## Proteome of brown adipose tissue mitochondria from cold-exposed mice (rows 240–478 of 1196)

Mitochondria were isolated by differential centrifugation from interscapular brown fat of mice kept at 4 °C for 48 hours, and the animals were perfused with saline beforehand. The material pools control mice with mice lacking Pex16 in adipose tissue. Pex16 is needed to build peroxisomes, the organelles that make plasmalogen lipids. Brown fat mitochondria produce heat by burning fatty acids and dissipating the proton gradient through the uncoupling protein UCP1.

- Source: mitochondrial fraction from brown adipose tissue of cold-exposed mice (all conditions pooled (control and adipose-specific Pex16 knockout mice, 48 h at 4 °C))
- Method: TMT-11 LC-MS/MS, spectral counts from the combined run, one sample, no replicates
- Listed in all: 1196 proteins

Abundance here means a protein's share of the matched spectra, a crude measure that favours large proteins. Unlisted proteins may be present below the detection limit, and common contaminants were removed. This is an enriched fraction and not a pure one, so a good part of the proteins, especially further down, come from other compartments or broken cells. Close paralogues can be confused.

240. Chdh (Choline dehydrogenase, mitochondrial) [Q8BJ64]  0.11%
241. Ndufa5 (NADH dehydrogenase [ubiquinone] 1 alpha subcomplex subunit 5) [Q9CPP6]  0.11%
242. Mtx1 (Metaxin-1) [P47802]  0.11%
243. Echdc1 (Ethylmalonyl-CoA decarboxylase) [Q9D9V3]  0.1%
244. Oxct1 (Succinyl-CoA:3-ketoacid coenzyme A transferase 1, mitochondrial) [Q9D0K2]  0.1%
245. Acadsb (Short/branched chain specific acyl-CoA dehydrogenase, mitochondrial) [Q9DBL1]  0.1%
246. H4c1 (Histone H4) [P62806]  0.1%
247. Bcap31 (B-cell receptor-associated protein 31) [Q61335]  0.1%
248. Fmo1 (Flavin-containing monooxygenase 1) [P50285]  0.1%
249. Sacm1l (Phosphatidylinositol-3-phosphatase SAC1) [Q9EP69]  0.1%
250. Agpat3 (1-acyl-sn-glycerol-3-phosphate acyltransferase gamma) [Q9D517]  0.1%
251. Ndufb9 (NADH dehydrogenase [ubiquinone] 1 beta subcomplex subunit 9) [Q9CQJ8]  0.1%
252. Hsd17b10 (3-hydroxyacyl-CoA dehydrogenase type-2) [O08756]  0.1%
253. Rack1 (Small ribosomal subunit protein RACK1) [P68040]  0.1%
254. Apoh (Beta-2-glycoprotein 1) [Q01339]  0.1%
255. Hk2 (Hexokinase-2) [O08528]  0.1%
256. Tf (Serotransferrin) [Q921I1]  0.1%
257. Hsd17b8 ((3R)-3-hydroxyacyl-CoA dehydrogenase) [P50171]  0.1%
258. Abcb8 (Mitochondrial potassium channel ATP-binding subunit) [Q9CXJ4]  0.097%
259. Hsp90ab1 (Heat shock protein HSP 90-beta) [P11499]  0.097%
260. Hyou1 (Hypoxia up-regulated protein 1) [Q9JKR6]  0.097%
261. Sptb (Spectrin beta chain, erythrocytic) [P15508]  0.097%
262. Uqcrb (Cytochrome b-c1 complex subunit 7) [Q9D855]  0.097%
263. Ndufs7 (NADH dehydrogenase [ubiquinone] iron-sulfur protein 7, mitochondrial) [Q9DC70]  0.097%
264. Pgk1 (Phosphoglycerate kinase 1) [P09411]  0.095%
265. Sfxn5 (Sideroflexin-5) [Q925N0]  0.095%
266. Bsg (Basigin) [P18572]  0.095%
267. Ak2 (Adenylate kinase 2, mitochondrial) [Q9WTP6]  0.092%
268. Rab5c (Ras-related protein Rab-5C) [P35278]  0.092%
269. Gnas (Guanine nucleotide-binding protein G(s) subunit alpha isoforms short) [P63094]  0.092%
270. Atp1b3 (Sodium/potassium-transporting ATPase subunit beta-3) [P97370]  0.092%
271. Pfkl (ATP-dependent 6-phosphofructokinase, liver type) [P12382]  0.092%
272. Epb41l2 (Band 4.1-like protein 2) [O70318]  0.092%
273. Rplp0 (Large ribosomal subunit protein uL10) [P14869]  0.09%
274. Coq6 (Ubiquinone biosynthesis monooxygenase COQ6, mitochondrial) [Q8R1S0]  0.09%
275. Mtx2 (Metaxin-2) [O88441]  0.088%
276. Rab1a (Ras-related protein Rab-1A) [P62821]  0.088%
277. Dhrs7 (Dehydrogenase/reductase SDR family member 7) [Q9CXR1]  0.088%
278. Rpl4 (Large ribosomal subunit protein uL4) [Q9D8E6]  0.088%
279. Cyb5r3 (NADH-cytochrome b5 reductase 3) [Q9DCN2]  0.088%
280. Clpx (ATP-dependent clpX-like chaperone, mitochondrial) [Q9JHS4]  0.088%
281. Tomm22 (Mitochondrial import receptor subunit TOM22 homolog) [Q9CPQ3]  0.088%
282. Slc25a22 (Mitochondrial glutamate carrier 1) [Q9D6M3]  0.088%
283. Prxl2a (Peroxiredoxin-like 2A) [Q9CYH2]  0.088%
284. Ppib (Peptidyl-prolyl cis-trans isomerase B) [P24369]  0.088%
285. Bphl (Serine hydrolase BPHL) [Q8R164]  0.085%
286. Ehhadh (Peroxisomal bifunctional enzyme) [Q9DBM2]  0.085%
287. Ptcd3 (Small ribosomal subunit protein mS39) [Q14C51]  0.085%
288. Tmed2 (Transmembrane emp24 domain-containing protein 2) [Q9R0Q3]  0.085%
289. Timm50 (Mitochondrial import inner membrane translocase subunit TIM50) [Q9D880]  0.083%
290. Slc25a51 (Mitochondrial nicotinamide adenine dinucleotide transporter SLC25A51) [Q5HZI9]  0.083%
291. Atp5pd (ATP synthase peripheral stalk subunit d, mitochondrial) [Q9DCX2]  0.083%
292. Mfn2 (Mitofusin-2) [Q80U63]  0.083%
293. Slc25a19 (Mitochondrial thiamine pyrophosphate carrier) [Q9DAM5]  0.083%
294. Ociad1 (OCIA domain-containing protein 1) [Q9CRD0]  0.083%
295. Slc4a4 (Electrogenic sodium bicarbonate cotransporter 1) [O88343]  0.083%
296. Ces1f (Carboxylesterase 1F) [Q91WU0]  0.083%
297. Tomm70 (Mitochondrial import receptor subunit TOM70) [Q9CZW5]  0.083%
298. Pgd (6-phosphogluconate dehydrogenase, decarboxylating) [Q9DCD0]  0.083%
299. Q8VE95 (UPF0598 protein C8orf82 homolog)  0.081%
300. Dhrs7b (Dehydrogenase/reductase SDR family member 7B) [Q99J47]  0.081%
301. Mrpl40 (Large ribosomal subunit protein mL40) [Q9Z2Q5]  0.081%
302. Cavin2 (Caveolae-associated protein 2) [Q63918]  0.081%
303. C3 (Complement C3) [P01027]  0.081%
304. Aldh5a1 (Succinate-semialdehyde dehydrogenase, mitochondrial) [Q8BWF0]  0.081%
305. Pmpca (Mitochondrial-processing peptidase subunit alpha) [Q9DC61]  0.081%
306. Fahd1 (Oxaloacetate tautomerase FAHD1, mitochondrial) [Q8R0F8]  0.081%
307. Ndufb5 (NADH dehydrogenase [ubiquinone] 1 beta subcomplex subunit 5, mitochondrial) [Q9CQH3]  0.078%
308. Acsm3 (Acyl-coenzyme A synthetase ACSM3, mitochondrial) [Q3UNX5]  0.078%
309. Pdk1 ([Pyruvate dehydrogenase (acetyl-transferring)] kinase isozyme 1, mitochondrial) [Q8BFP9]  0.078%
310. Afg1l (AFG1-like ATPase) [Q3V384]  0.078%
311. Aifm2 (Ferroptosis suppressor protein 1) [Q8BUE4]  0.076%
312. Pdk4 ([Pyruvate dehydrogenase (acetyl-transferring)] kinase isozyme 4, mitochondrial) [O70571]  0.076%
313. Nit2 (Omega-amidase NIT2) [Q9JHW2]  0.076%
314. Txnrd2 (Thioredoxin reductase 2, mitochondrial) [Q9JLT4]  0.076%
315. Acot9 (Acyl-coenzyme A thioesterase 9, mitochondrial) [Q9R0X4]  0.076%
316. Rps9 (Small ribosomal subunit protein uS4) [Q6ZWN5]  0.076%
317. Tmed10 (Transmembrane emp24 domain-containing protein 10) [Q9D1D4]  0.076%
318. Dync1h1 (Cytoplasmic dynein 1 heavy chain 1) [Q9JHU4]  0.073%
319. Atp5pb (ATP synthase peripheral stalk subunit b, mitochondrial) [Q9CQQ7]  0.073%
320. Rps8 (Small ribosomal subunit protein eS8) [P62242]  0.073%
321. Scarb2 (Lysosome membrane protein 2) [O35114]  0.073%
322. Rps3 (Small ribosomal subunit protein uS3) [P62908]  0.073%
323. Rpl30 (Large ribosomal subunit protein eL30) [P62889]  0.073%
324. Ucp3 (Putative mitochondrial transporter UCP3) [P56501]  0.073%
325. Ddx3x (ATP-dependent RNA helicase DDX3X) [Q62167]  0.073%
326. Atp5mg (ATP synthase F(0) complex subunit g, mitochondrial) [Q9CPQ8]  0.073%
327. Tst (Thiosulfate sulfurtransferase) [P52196]  0.073%
328. Hsd11b1 (11-beta-hydroxysteroid dehydrogenase 1) [P50172]  0.073%
329. Dnajc11 (DnaJ homolog subfamily C member 11) [Q5U458]  0.073%
330. Ganab (Neutral alpha-glucosidase AB) [Q8BHN3]  0.073%
331. Uqcrh (Cytochrome b-c1 complex subunit 6, mitochondrial) [P99028]  0.073%
332. Ppia (Peptidyl-prolyl cis-trans isomerase A) [P17742]  0.071%
333. Acacb (Acetyl-CoA carboxylase 2) [E9Q4Z2]  0.071%
334. Auh (Methylglutaconyl-CoA hydratase, mitochondrial) [Q9JLZ3]  0.071%
335. Pdia6 (Protein disulfide-isomerase A6) [Q922R8]  0.071%
336. Rpl3 (Large ribosomal subunit protein uL3) [P27659]  0.071%
337. Tmem143 (Transmembrane protein 143) [Q8VD26]  0.071%
338. Rhot2 (Mitochondrial Rho GTPase 2) [Q8JZN7]  0.071%
339. Prodh (Proline dehydrogenase 1, mitochondrial) [Q9WU79]  0.071%
340. Rpn2 (Dolichyl-diphosphooligosaccharide--protein glycosyltransferase subunit 2) [Q9DBG6]  0.071%
341. Klhdc7a (Kelch domain-containing protein 7A) [A2APT9]  0.071%
342. Rps7 (Small ribosomal subunit protein eS7) [P62082]  0.069%
343. Ndufs5 (NADH dehydrogenase [ubiquinone] iron-sulfur protein 5) [Q99LY9]  0.069%
344. Macrod1 (ADP-ribose glycohydrolase MACROD1) [Q922B1]  0.069%
345. Fahd2a (Oxaloacetate tautomerase Fahd2a, mitochondrial) [Q3TC72]  0.069%
346. Tbrg4 (FAST kinase domain-containing protein 4) [Q91YM4]  0.069%
347. Coasy (Bifunctional coenzyme A synthase) [Q9DBL7]  0.069%
348. Mrpl19 (Large ribosomal subunit protein bL19m) [Q9D338]  0.069%
349. Dhodh (Dihydroorotate dehydrogenase (quinone), mitochondrial) [O35435]  0.069%
350. Gpx1 (Glutathione peroxidase 1) [P11352]  0.069%
351. Ctsz (Cathepsin Z) [Q9WUU7]  0.069%
352. Rps4x (Small ribosomal subunit protein eS4) [P62702]  0.069%
353. Mtch1 (Mitochondrial carrier homolog 1) [Q791T5]  0.069%
354. Got2 (Aspartate aminotransferase, mitochondrial) [P05202]  0.069%
355. Tomm40 (Mitochondrial import receptor subunit TOM40 homolog) [Q9QYA2]  0.066%
356. Echdc3 (Enoyl-CoA hydratase domain-containing protein 3, mitochondrial) [Q9D7J9]  0.066%
357. Hmgcl (Hydroxymethylglutaryl-CoA lyase, mitochondrial) [P38060]  0.066%
358. Ndufb4 (NADH dehydrogenase [ubiquinone] 1 beta subcomplex subunit 4) [Q9CQC7]  0.066%
359. Rpl6 (Large ribosomal subunit protein eL6) [P47911]  0.066%
360. Pdk2 ([Pyruvate dehydrogenase (acetyl-transferring)] kinase isozyme 2, mitochondrial) [Q9JK42]  0.066%
361. Hk1 (Hexokinase-1) [P17710]  0.066%
362. Snd1 (Staphylococcal nuclease domain-containing protein 1) [Q78PY7]  0.066%
363. Uqcr10 (Cytochrome b-c1 complex subunit 9) [Q8R1I1]  0.066%
364. Acsf3 (Malonate--CoA ligase ACSF3, mitochondrial) [Q3URE1]  0.066%
365. Ndufb8 (NADH dehydrogenase [ubiquinone] 1 beta subcomplex subunit 8, mitochondrial) [Q9D6J5]  0.066%
366. Apoa1 (Apolipoprotein A-I) [Q00623]  0.066%
367. Mtco1 (Cytochrome c oxidase subunit 1) [P00397]  0.064%
368. Mtnd5 (NADH-ubiquinone oxidoreductase chain 5) [P03921]  0.064%
369. Mtnd1 (NADH-ubiquinone oxidoreductase chain 1) [P03888]  0.064%
370. Acot13 (Acyl-coenzyme A thioesterase 13) [Q9CQR4]  0.064%
371. Ndufa2 (NADH dehydrogenase [ubiquinone] 1 alpha subcomplex subunit 2) [Q9CQ75]  0.064%
372. Stom (Stomatin) [P54116]  0.064%
373. Calm1/Calm2/Calm3 (Calmodulin-1) [P0DP26]  0.064%
374. Rpl7 (Large ribosomal subunit protein uL30) [P14148]  0.064%
375. Rpl10a (Large ribosomal subunit protein uL1) [P53026]  0.064%
376. Tecr (Very-long-chain enoyl-CoA reductase) [Q9CY27]  0.064%
377. Mrpl37 (Large ribosomal subunit protein mL37) [Q921S7]  0.064%
378. Prkar2b (cAMP-dependent protein kinase type II-beta regulatory subunit) [P31324]  0.064%
379. Mrps31 (Small ribosomal subunit protein mS31) [Q61733]  0.064%
380. Mrpl39 (Large ribosomal subunit protein mL39) [Q9JKF7]  0.064%
381. Cbr4 (3-oxoacyl-[acyl-carrier-protein] reductase) [Q91VT4]  0.062%
382. Ptrh2 (Peptidyl-tRNA hydrolase 2, mitochondrial) [Q8R2Y8]  0.062%
383. Sorbs1 (Sorbin and SH3 domain-containing protein 1) [Q62417]  0.062%
384. Rps13 (Small ribosomal subunit protein uS15) [P62301]  0.062%
385. Cav1 (Caveolin-1) [P49817]  0.062%
386. Mrps27 (Small ribosomal subunit protein mS27) [Q8BK72]  0.062%
387. Ahcyl1 (S-adenosylhomocysteine hydrolase-like protein 1) [Q80SW1]  0.062%
388. Rmdn1 (Regulator of microtubule dynamics protein 1) [Q9DCV4]  0.062%
389. Ncl (Nucleolin) [P09405]  0.062%
390. P4hb (Protein disulfide-isomerase) [P09103]  0.062%
391. Rpl5 (Large ribosomal subunit protein uL18) [P47962]  0.062%
392. Napa (Alpha-soluble NSF attachment protein) [Q9DB05]  0.062%
393. Rpl7a (Large ribosomal subunit protein eL8) [P12970]  0.062%
394. Slc27a1 (Long-chain fatty acid transport protein 1) [Q60714]  0.062%
395. Tsfm (Elongation factor Ts, mitochondrial) [Q9CZR8]  0.062%
396. Abcd3 (ATP-binding cassette sub-family D member 3) [P55096]  0.062%
397. Spg7 (Mitochondrial inner membrane m-AAA protease component paraplegin) [Q3ULF4]  0.059%
398. Slc16a1 (Monocarboxylate transporter 1) [P53986]  0.059%
399. Cltc (Clathrin heavy chain 1) [Q68FD5]  0.059%
400. Adck1 (AarF domain-containing protein kinase 1) [Q9D0L4]  0.059%
401. Kgd4 (Alpha-ketoglutarate dehydrogenase component 4) [Q9CQX8]  0.059%
402. Rps6 (Small ribosomal subunit protein eS6) [P62754]  0.059%
403. Mrps7 (Small ribosomal subunit protein uS7m) [Q80X85]  0.059%
404. Ppa2 (Inorganic pyrophosphatase 2, mitochondrial) [Q91VM9]  0.059%
405. Rpl27 (Large ribosomal subunit protein eL27) [P61358]  0.059%
406. Rpl9 (Large ribosomal subunit protein uL6) [P51410]  0.059%
407. Pabpc1 (Polyadenylate-binding protein 1) [P29341]  0.059%
408. Hnrnpa2b1 (Heterogeneous nuclear ribonucleoproteins A2/B1) [O88569]  0.059%
409. Poldip2 (Polymerase delta-interacting protein 2) [Q91VA6]  0.059%
410. Ldhb (L-lactate dehydrogenase B chain) [P16125]  0.059%
411. Rab10 (Ras-related protein Rab-10) [P61027]  0.057%
412. Cox6c (Cytochrome c oxidase subunit 6C) [Q9CPQ1]  0.057%
413. Dap3 (Small ribosomal subunit protein mS29) [Q9ER88]  0.057%
414. Lrrc59 (Leucine-rich repeat-containing protein 59) [Q922Q8]  0.057%
415. Gnb2 (Guanine nucleotide-binding protein G(I)/G(S)/G(T) subunit beta-2) [P62880]  0.057%
416. Serpinc1 (Antithrombin-III) [P32261]  0.057%
417. Chchd6 (MICOS complex subunit Mic25) [Q91VN4]  0.057%
418. Rab21 (Ras-related protein Rab-21) [P35282]  0.057%
419. C1qbp (Complement component 1 Q subcomponent-binding protein, mitochondrial) [O35658]  0.057%
420. Slc1a5 (Neutral amino acid transporter B(0)) [P51912]  0.057%
421. Fis1 (Mitochondrial fission 1 protein) [Q9CQ92]  0.057%
422. Rplp1 (Large ribosomal subunit protein P1) [P47955]  0.057%
423. Gcdh (Glutaryl-CoA dehydrogenase, mitochondrial) [Q60759]  0.057%
424. Cox7a1 (Cytochrome c oxidase subunit 7A1, mitochondrial) [P56392]  0.057%
425. Cox7c (Cytochrome c oxidase subunit 7C, mitochondrial) [P17665]  0.057%
426. Timm9 (Mitochondrial import inner membrane translocase subunit Tim9) [Q9WV98]  0.057%
427. Mtnd4 (NADH-ubiquinone oxidoreductase chain 4) [P03911]  0.057%
428. Mdh1 (Malate dehydrogenase, cytoplasmic) [P14152]  0.057%
429. Pex14 (Peroxisomal membrane protein PEX14) [Q9R0A0]  0.057%
430. Prdx2 (Peroxiredoxin-2) [Q61171]  0.057%
431. Rab18 (Ras-related protein Rab-18) [P35293]  0.055%
432. Hnrnpk (Heterogeneous nuclear ribonucleoprotein K) [P61979]  0.055%
433. Ecsit (Evolutionarily conserved signaling intermediate in Toll pathway, mitochondrial) [Q9QZH6]  0.055%
434. Rps3a (Small ribosomal subunit protein eS1) [P97351]  0.055%
435. Miga2 (Mitoguardin 2) [Q8BK03]  0.055%
436. Pygl (Glycogen phosphorylase, liver form) [Q9ET01]  0.055%
437. Mrps30 (Large ribosomal subunit protein mL65) [Q9D0G0]  0.055%
438. Ptgr3 (Prostaglandin reductase-3) [Q8BGC4]  0.055%
439. Copa (Coatomer subunit alpha) [Q8CIE6]  0.055%
440. Mrpl1 (Large ribosomal subunit protein uL1m) [Q99N96]  0.055%
441. Ubb/Ubc/Rps27a/… (Polyubiquitin-B) [P0CG49]  0.052%
442. Rps2 (Small ribosomal subunit protein uS5) [P25444]  0.052%
443. Ndufs6 (NADH dehydrogenase [ubiquinone] iron-sulfur protein 6, mitochondrial) [P52503]  0.052%
444. Prdx1 (Peroxiredoxin-1) [P35700]  0.052%
445. Mrpl11 (Large ribosomal subunit protein uL11m) [Q9CQF0]  0.052%
446. Rps18 (Small ribosomal subunit protein uS13) [P62270]  0.052%
447. Mrps22 (Small ribosomal subunit protein mS22) [Q9CXW2]  0.052%
448. Atl3 (Atlastin-3) [Q91YH5]  0.052%
449. Clpp (ATP-dependent Clp protease proteolytic subunit, mitochondrial) [O88696]  0.052%
450. Pcyox1 (Prenylcysteine oxidase 1) [Q9CQF9]  0.052%
451. Ndufaf1 (Complex I intermediate-associated protein 30, mitochondrial) [Q9CWX2]  0.052%
452. H1-4 (Histone H1.4) [P43274]  0.05%
453. Cyb5b (Cytochrome b5 type B) [Q9CQX2]  0.05%
454. Sdr39u1 (Epimerase family protein SDR39U1) [Q5M8N4]  0.05%
455. Coq7 (NADPH-dependent 3-demethoxyubiquinone 3-hydroxylase, mitochondrial) [P97478]  0.05%
456. Coq5 (2-methoxy-6-polyprenyl-1,4-benzoquinol methylase, mitochondrial) [Q9CXI0]  0.05%
457. Rpsa (Small ribosomal subunit protein uS2) [P14206]  0.05%
458. Dgat1 (Diacylglycerol O-acyltransferase 1) [Q9Z2A7]  0.05%
459. Spta1 (Spectrin alpha chain, erythrocytic 1) [P08032]  0.05%
460. Copb1 (Coatomer subunit beta) [Q9JIF7]  0.05%
461. Ndufb3 (NADH dehydrogenase [ubiquinone] 1 beta subcomplex subunit 3) [Q9CQZ6]  0.05%
462. Mrpl12 (Large ribosomal subunit protein bL12m) [Q9DB15]  0.05%
463. Calu (Calumenin) [O35887]  0.05%
464. Asah1 (Acid ceramidase) [Q9WV54]  0.05%
465. Aldh9a1 (4-trimethylaminobutyraldehyde dehydrogenase) [Q9JLJ2]  0.05%
466. Prkcsh (Glucosidase 2 subunit beta) [O08795]  0.05%
467. Ndufaf2 (NADH dehydrogenase [ubiquinone] 1 alpha subcomplex assembly factor 2) [Q59J78]  0.05%
468. Hars2 (Histidine--tRNA ligase, mitochondrial) [Q99KK9]  0.05%
469. Mrps5 (Small ribosomal subunit protein uS5m) [Q99N87]  0.05%
470. Mrpl46 (Large ribosomal subunit protein mL46) [Q9EQI8]  0.047%
471. Maoa (Amine oxidase [flavin-containing] A) [Q64133]  0.047%
472. Rplp2 (Large ribosomal subunit protein P2) [P99027]  0.047%
473. Rps10 (Small ribosomal subunit protein eS10) [P63325]  0.047%
474. Gnai2 (Guanine nucleotide-binding protein G(i) subunit alpha-2) [P08752]  0.047%
475. Pam16 (Mitochondrial import inner membrane translocase subunit TIM16) [Q9CQV1]  0.047%
476. Mrpl44 (Large ribosomal subunit protein mL44) [Q9CY73]  0.047%
477. Tubb5 (Tubulin beta-5 chain) [P99024]  0.047%
478. Akap1 (A-kinase anchor protein 1, mitochondrial) [O08715]  0.047%